**ankfy1 (Ankyrin repeat and FYVE domain-containing 1), Danio rerio**

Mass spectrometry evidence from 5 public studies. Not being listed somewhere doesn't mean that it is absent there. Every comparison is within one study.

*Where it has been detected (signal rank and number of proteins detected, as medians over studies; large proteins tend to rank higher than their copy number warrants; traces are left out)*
- PAC2 cells — #1800 of 6400 (1 study)
- sperm — #2200 of 4700 (1 study)
- atrium — #2500 of 5300 (1 study)
- larval trunk — #2700 of 5700 (1 study)
- ventricle — #2700 of 5000 (1 study)
- embryo — #2400 of 3800 (1 study)